== DNA damage-binding protein 1 (GLYMA_12G078400), Glycine max ==

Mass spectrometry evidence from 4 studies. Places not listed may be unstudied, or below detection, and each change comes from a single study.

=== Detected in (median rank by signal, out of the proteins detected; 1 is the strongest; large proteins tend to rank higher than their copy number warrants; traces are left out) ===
- seed: #1900 of 3500 (1 study)
- alternative protein food: #2500 of 4300 (1 study)
- root: #3100 of 5500 (1 study)
- leaf: #3700 of 7200 (1 study)